## Drosophila melanogaster Nep3 (Neprilysin-3)

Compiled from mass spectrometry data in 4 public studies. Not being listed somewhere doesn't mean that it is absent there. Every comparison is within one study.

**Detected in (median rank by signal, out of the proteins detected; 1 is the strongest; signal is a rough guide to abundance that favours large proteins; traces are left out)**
head | no. 2800 of 5800 (2 studies)
prepupa | no. 4600 of 6900 (1 study)

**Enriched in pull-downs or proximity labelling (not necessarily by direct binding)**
active TurboID-Rab2 Q65L vs inactive TurboID-Rab2 S20N — streptavidin pull-downs of biotinylated proteins from flies with pan-neuronal expression of TurboID-Rab2 — quantified only in Rab2 Q65L active (n=4)